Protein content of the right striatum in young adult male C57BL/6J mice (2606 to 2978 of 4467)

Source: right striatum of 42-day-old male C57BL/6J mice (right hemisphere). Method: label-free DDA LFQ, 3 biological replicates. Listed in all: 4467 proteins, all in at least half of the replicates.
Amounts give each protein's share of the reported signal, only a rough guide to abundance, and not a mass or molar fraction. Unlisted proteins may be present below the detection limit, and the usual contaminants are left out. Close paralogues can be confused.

2606. G3bp1 [22 ppm]
2607. Sec23ip [22 ppm]
2608. Agap1 [21 ppm]
2609. Hdac6 [21 ppm]
2610. Pik3r4 [21 ppm]
2611. Abcb8 [21 ppm]
2612. Washc2 [21 ppm]
2613. Vps11 [21 ppm]
2614. Arl6ip1 [21 ppm]
2615. Cpt2 [21 ppm]
2616. Ccar1 [21 ppm]
2617. Ocrl [21 ppm]
2618. Pgm3 [21 ppm]
2619. Amdhd2 [21 ppm]
2620. Otud6b [21 ppm]
2621. Sqstm1 [21 ppm]
2622. Bpgm [21 ppm]
2623. Ythdf1 [21 ppm]
2624. Rims2 [21 ppm]
2625. Zyx [21 ppm]
2626. Scyl1 [21 ppm]
2627. Pabpn1 [21 ppm]
2628. Npl [21 ppm]
2629. Lztfl1 [21 ppm]
2630. Raph1 [21 ppm]
2631. Nt5c2 [21 ppm]
2632. Chp1 [21 ppm]
2633. Sorcs2 [21 ppm]
2634. Mrpl10 [21 ppm]
2635. Vti1b [21 ppm]
2636. Tbca [21 ppm]
2637. Snrpe [21 ppm]
2638. Top2b [21 ppm]
2639. Acin1 [21 ppm]
2640. Drg2 [21 ppm]
2641. Tcea1 [21 ppm]
2642. Fgf12/Fgf14 [21 ppm]
2643. Apbb1 [21 ppm]
2644. Anln [21 ppm]
2645. Gcc2 [21 ppm]
2646. Dcun1d2 [21 ppm]
2647. Snrnp40 [21 ppm]
2648. Nid2 [20 ppm]
2649. Scn1b [20 ppm]
2650. Fam177a1 [20 ppm]
2651. Rcan1 [20 ppm]
2652. Igbp1 [20 ppm]
2653. Akr1b10 [20 ppm]
2654. Rgs10 [20 ppm]
2655. Kcnab1 [20 ppm]
2656. Gsdme [20 ppm]
2657. Gde1 [20 ppm]
2658. Slc38a3 [20 ppm]
2659. Reps2 [20 ppm]
2660. Acyp2 [20 ppm]
2661. Diaph2 [20 ppm]
2662. Mpped2 [20 ppm]
2663. Adcy1 [20 ppm]
2664. Fmr1 [20 ppm]
2665. Rps24 [20 ppm]
2666. Mbnl2 [20 ppm]
2667. Tmem163 [20 ppm]
2668. Memo1 [20 ppm]
2669. Rtn4ip1 [20 ppm]
2670. Ptp4a1 [20 ppm]
2671. Gtf2i [20 ppm]
2672. Nop58 [20 ppm]
2673. Emc8 [20 ppm]
2674. Arfgap2 [20 ppm]
2675. Bzw1 [20 ppm]
2676. Surf4 [20 ppm]
2677. Lsm12 [20 ppm]
2678. Myadm [20 ppm]
2679. Slc6a9 [20 ppm]
2680. Lrrc40 [20 ppm]
2681. Usp11 [20 ppm]
2682. Grin2a [20 ppm]
2683. Tbcd [20 ppm]
2684. Ufd1 [20 ppm]
2685. Pitpnb [20 ppm]
2686. Hmgb3 [20 ppm]
2687. Cfap36 [20 ppm]
2688. Cacna1b [20 ppm]
2689. Srp68 [20 ppm]
2690. Atpaf1 [20 ppm]
2691. Ccdc136 [20 ppm]
2692. Dpp9 [20 ppm]
2693. Gfer [20 ppm]
2694. Mboat7 [20 ppm]
2695. Psme1 [20 ppm]
2696. Eif3g [20 ppm]
2697. Grik2 [20 ppm]
2698. Plch2 [20 ppm]
2699. Golga3 [20 ppm]
2700. Trappc12 [20 ppm]
2701. Gclm [20 ppm]
2702. Kif3a [20 ppm]
2703. Chmp6 [20 ppm]
2704. Armc8 [20 ppm]
2705. Asl [20 ppm]
2706. Phka1 [20 ppm]
2707. Rab12 [20 ppm]
2708. Spg7 [20 ppm]
2709. Rfk [20 ppm]
2710. Rab8b [19 ppm]
2711. Snapin [19 ppm]
2712. Pycr3 [19 ppm]
2713. Gng5 [19 ppm]
2714. Ddi2 [19 ppm]
2715. Tacc1 [19 ppm]
2716. Anp32b [19 ppm]
2717. Brox [19 ppm]
2718. Mrps18b [19 ppm]
2719. Atg16l1 [19 ppm]
2720. Spart [19 ppm]
2721. Abl2 [19 ppm]
2722. Pon2 [19 ppm]
2723. Snx15 [19 ppm]
2724. Tceal3 [19 ppm]
2725. Pds5a [19 ppm]
2726. Itsn2 [19 ppm]
2727. Asic1 [19 ppm]
2728. Tsr2 [19 ppm]
2729. Abhd17b [19 ppm]
2730. Kyat1 [19 ppm]
2731. Pigs [19 ppm]
2732. Rab39b [19 ppm]
2733. Ube4b [19 ppm]
2734. Isca1 [19 ppm]
2735. Tfrc [19 ppm]
2736. Rpl35a [19 ppm]
2737. Bckdhb [19 ppm]
2738. Cpm [19 ppm]
2739. Tbcel [19 ppm]
2740. Faim2 [19 ppm]
2741. Mlec [19 ppm]
2742. Vmp1 [19 ppm]
2743. Akap10 [19 ppm]
2744. Mtmr9 [19 ppm]
2745. Camsap1 [19 ppm]
2746. Serpine2 [19 ppm]
2747. Timm10b [19 ppm]
2748. Pcdh9 [19 ppm]
2749. Ipo9 [19 ppm]
2750. Fxr1 [19 ppm]
2751. Mvd [19 ppm]
2752. Lmtk3 [19 ppm]
2753. Gm45208 [19 ppm]
2754. Tbck [19 ppm]
2755. Mon2 [19 ppm]
2756. Nme3 [19 ppm]
2757. Ube3c [19 ppm]
2758. S100a6 [18 ppm]
2759. Katnal1 [18 ppm]
2760. Mix23 [18 ppm]
2761. Haghl [18 ppm]
2762. Spon1 [18 ppm]
2763. Agpat3 [18 ppm]
2764. Gmppa [18 ppm]
2765. Coro2a [18 ppm]
2766. Kif5a [18 ppm]
2767. Eif6 [18 ppm]
2768. Cbx5 [18 ppm]
2769. Mcat [18 ppm]
2770. Pick1 [18 ppm]
2771. Vps4b [18 ppm]
2772. Arl15 [18 ppm]
2773. Mri1 [18 ppm]
2774. Adck1 [18 ppm]
2775. Itih3 [18 ppm]
2776. Daam2 [18 ppm]
2777. Celf1 [18 ppm]
2778. Man2c1 [18 ppm]
2779. Cdh8 [18 ppm]
2780. Btf3 [18 ppm]
2781. Bles03 [18 ppm]
2782. Trmt112 [18 ppm]
2783. Znf207 [18 ppm]
2784. Ipo4 [18 ppm]
2785. Ndufaf7 [18 ppm]
2786. Adam11 [18 ppm]
2787. Ggps1 [18 ppm]
2788. Shisa9 [18 ppm]
2789. Chn1 [18 ppm]
2790. Ylpm1 [18 ppm]
2791. Kcmf1 [18 ppm]
2792. Itgav [18 ppm]
2793. Nras [18 ppm]
2794. Supv3l1 [18 ppm]
2795. Smpdl3b [18 ppm]
2796. Cacna1a [18 ppm]
2797. Reps1 [18 ppm]
2798. Clcn6 [18 ppm]
2799. Fam171a1 [18 ppm]
2800. Kcnb1 [18 ppm]
2801. Pcdh7 [18 ppm]
2802. Mrps35 [18 ppm]
2803. Ero1a [18 ppm]
2804. Scyl2 [18 ppm]
2805. Trappc9 [18 ppm]
2806. Umps [18 ppm]
2807. Lrrc8a [18 ppm]
2808. Kalrn [18 ppm]
2809. Adrm1 [18 ppm]
2810. Tbce [18 ppm]
2811. Metap1 [18 ppm]
2812. Dock7 [17 ppm]
2813. Acp6 [17 ppm]
2814. Cadps2 [17 ppm]
2815. Rhot2 [17 ppm]
2816. Ptgds [17 ppm]
2817. Ubl4a [17 ppm]
2818. Rexo2 [17 ppm]
2819. Grk2 [17 ppm]
2820. Pithd1 [17 ppm]
2821. Yars2 [17 ppm]
2822. Ppm1g [17 ppm]
2823. Commd9 [17 ppm]
2824. Ppp1r12c [17 ppm]
2825. Fundc2 [17 ppm]
2826. Smap [17 ppm]
2827. Fam169a [17 ppm]
2828. Sap18 [17 ppm]
2829. Chmp5 [17 ppm]
2830. Rundc3a [17 ppm]
2831. 2410002F23Rik [17 ppm]
2832. Mrpl38 [17 ppm]
2833. Oxsm [17 ppm]
2834. Lars2 [17 ppm]
2835. Htra2 [17 ppm]
2836. Bcl11b [17 ppm]
2837. Ube2v2 [17 ppm]
2838. Nagk [17 ppm]
2839. Iscu [17 ppm]
2840. Nlgn1 [17 ppm]
2841. Tns3 [17 ppm]
2842. Map7 [17 ppm]
2843. Sra1 [17 ppm]
2844. Cr1l [17 ppm]
2845. Cdc42ep4 [17 ppm]
2846. Ube2z [17 ppm]
2847. Cyp2s1 [17 ppm]
2848. Aarsd1 [17 ppm]
2849. Fgb [17 ppm]
2850. Rbm25 [17 ppm]
2851. Rheb [17 ppm]
2852. Efnb1 [17 ppm]
2853. Srp72 [17 ppm]
2854. Pde8b [17 ppm]
2855. Gfus [17 ppm]
2856. Fnta [17 ppm]
2857. Emc7 [17 ppm]
2858. Dock10 [17 ppm]
2859. Elp1 [17 ppm]
2860. Ndufaf5 [17 ppm]
2861. Matn4 [17 ppm]
2862. Hcn2 [17 ppm]
2863. Nck2 [17 ppm]
2864. Tmem121b [17 ppm]
2865. Babam2 [17 ppm]
2866. Pik3c3 [17 ppm]
2867. Hax1 [17 ppm]
2868. Efnb2 [16 ppm]
2869. Prex1 [16 ppm]
2870. Rab9b [16 ppm]
2871. Usp19 [16 ppm]
2872. Cisd2 [16 ppm]
2873. Gstk1 [16 ppm]
2874. Bcat2 [16 ppm]
2875. Ccdc22 [16 ppm]
2876. Cald1 [16 ppm]
2877. Hexa [16 ppm]
2878. Dock9 [16 ppm]
2879. Plbd2 [16 ppm]
2880. Tp53bp1 [16 ppm]
2881. Ranbp9 [16 ppm]
2882. Nt5m [16 ppm]
2883. Nt5c3a [16 ppm]
2884. Ckap4 [16 ppm]
2885. Sf3b5 [16 ppm]
2886. Clstn3 [16 ppm]
2887. Xpo5 [16 ppm]
2888. C2cd4c [16 ppm]
2889. Rab22a [16 ppm]
2890. Dkc1 [16 ppm]
2891. Marchf5 [16 ppm]
2892. Letmd1 [16 ppm]
2893. Pacs2 [16 ppm]
2894. Extl2 [16 ppm]
2895. Bcar1 [16 ppm]
2896. Lrrc73 [16 ppm]
2897. Smyd5 [16 ppm]
2898. Clmn [16 ppm]
2899. Usp24 [16 ppm]
2900. Mrps31 [16 ppm]
2901. Ryr3 [16 ppm]
2902. Rab4a [16 ppm]
2903. Mt2 [16 ppm]
2904. Eif2b2 [16 ppm]
2905. Cntn4 [16 ppm]
2906. Ntrk3 [16 ppm]
2907. Dop1b [16 ppm]
2908. Ppp4r4 [16 ppm]
2909. Usp46 [16 ppm]
2910. Ggct [16 ppm]
2911. Pakap [16 ppm]
2912. Tcerg1 [16 ppm]
2913. Nck1 [16 ppm]
2914. Mrpl37 [16 ppm]
2915. Timm8b [16 ppm]
2916. Agfg2 [16 ppm]
2917. Araf [16 ppm]
2918. Txndc12 [16 ppm]
2919. Arid1a [16 ppm]
2920. Snu13 [16 ppm]
2921. Mvb12b [16 ppm]
2922. Gabrb2 [15 ppm]
2923. RO60 [15 ppm]
2924. Mtfp1 [15 ppm]
2925. Tamm41 [15 ppm]
2926. Sept8 [15 ppm]
2927. Gale [15 ppm]
2928. Mrps2 [15 ppm]
2929. Gabrg2 [15 ppm]
2930. Mapk9 [15 ppm]
2931. Angel2 [15 ppm]
2932. Shc3 [15 ppm]
2933. Cisd3 [15 ppm]
2934. Cd99l2 [15 ppm]
2935. Kcnj4 [15 ppm]
2936. Iqsec3 [15 ppm]
2937. Kifbp [15 ppm]
2938. Mtmr7 [15 ppm]
2939. Rabgef1 [15 ppm]
2940. Fkbp15 [15 ppm]
2941. Phaf1 [15 ppm]
2942. Uap1l1 [15 ppm]
2943. Lman1 [15 ppm]
2944. Akap9 [15 ppm]
2945. Nup133 [15 ppm]
2946. Rptor [15 ppm]
2947. Taok2 [15 ppm]
2948. Scg3 [15 ppm]
2949. Pllp [15 ppm]
2950. Elmo2 [15 ppm]
2951. Raly [15 ppm]
2952. Dpp8 [15 ppm]
2953. Iglon5 [15 ppm]
2954. Arfip1 [15 ppm]
2955. Rars2 [15 ppm]
2956. Atp9a [15 ppm]
2957. Fnbp1 [15 ppm]
2958. Diras1 [15 ppm]
2959. Tm9sf2 [15 ppm]
2960. Hectd1 [15 ppm]
2961. Arhgef11 [15 ppm]
2962. Eif1ax/Eif1a [15 ppm]
2963. Nlgn4l [15 ppm]
2964. Tmem33 [15 ppm]
2965. Cox7a2l [15 ppm]
2966. Aamdc [15 ppm]
2967. Mycbp [15 ppm]
2968. Rpe [15 ppm]
2969. Pde6d [15 ppm]
2970. Pdlim5 [15 ppm]
2971. Bsdc1 [15 ppm]
2972. Dhrs4 [15 ppm]
2973. Nrxn2 [15 ppm]
2974. Evi5l [15 ppm]
2975. Cbx1 [15 ppm]
2976. Ddx19a [15 ppm]
2977. Ermp1 [15 ppm]
2978. Pnn [15 ppm]